Retinoic acid receptor responder (Tazarotene induced) 1 (RARRES1), Bos taurus

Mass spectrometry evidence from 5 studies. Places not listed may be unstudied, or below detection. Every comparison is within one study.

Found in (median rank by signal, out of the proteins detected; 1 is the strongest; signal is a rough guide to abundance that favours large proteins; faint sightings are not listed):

• embryo: no. 23 of 1700 (1 study)
• vitreous humor: no. 250 of 1200 (1 study)
• blastocyst: no. 990 of 2000 (1 study)
• anterior pituitary: no. 1600 of 3800 (1 study)
• 8-12 cell embryo: no. 1100 of 1600 (1 study)

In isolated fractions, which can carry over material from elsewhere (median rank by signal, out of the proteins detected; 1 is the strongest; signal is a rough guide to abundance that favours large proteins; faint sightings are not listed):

• oviduct, decellularized extracellular matrix: no. 270 of 2500 (1 study)
• vitreous humor, extracellular vesicles: no. 260 of 970 (1 study)

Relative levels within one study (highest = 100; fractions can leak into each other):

• oviduct decellularized extracellular matrix 100

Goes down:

• pools of 4 in vivo-developed embryos from Holstein donor cows; blastocyst vs 8-12 cell stage: 2.4× (n=4)

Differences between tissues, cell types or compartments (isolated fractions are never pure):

• Bos taurus decellularized extracellular matrix; endometrium vs oviduct: 27× lower (n=10)